Caenorhabditis elegans Nematode Specific Peptide family (CELE_Y59E9AL.2) [G5ECF8]

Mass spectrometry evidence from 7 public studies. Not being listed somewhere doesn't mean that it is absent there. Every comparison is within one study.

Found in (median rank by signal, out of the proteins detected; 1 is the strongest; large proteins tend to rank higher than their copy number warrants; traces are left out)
- whole animal  rank 1100 of 2200 (1 study)
- whole body  rank 2000 of 5100 (3 studies, 1100 to 2300)
- young adult  rank 2300 of 5200 (2 studies, 1500 to 3100)

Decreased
- insoluble fraction of lysate from non-synchronized hsp-17 deletion Caenorhabditis elegans heated at 37 °C; added Sip1 vs no added chaperone: 5.7× (n=4)
- whole adult C. elegans worms; day 5 vs day 1 of adulthood, wild type: 1.7× (n=4)